Title: LOC100820616 Peroxiredoxin, Glycine max [I1KRJ7]

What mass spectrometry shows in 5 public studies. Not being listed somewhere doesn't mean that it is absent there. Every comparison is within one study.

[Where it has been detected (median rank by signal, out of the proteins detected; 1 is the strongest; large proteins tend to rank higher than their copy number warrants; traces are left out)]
  alternative protein food	rank 58 of 4300 (1 study)
  radicle	rank 52 of 3100 (1 study)
  seed	rank 56 of 3500 (1 study)
  tofu	rank 80 of 1300 (1 study)
  tempeh (microbial community with Glycine max)	rank 100 of 1100 (1 study)
  miso (microbial community with Glycine max)	rank 110 of 1200 (1 study)

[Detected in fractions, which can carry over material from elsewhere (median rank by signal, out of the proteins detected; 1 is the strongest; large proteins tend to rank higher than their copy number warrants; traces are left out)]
  seed, protein isolate	rank 50 of 220 (1 study)

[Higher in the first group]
  radicles of germinating soybean seeds | 50 mM CaCl2 vs water | 1.9x (n=3)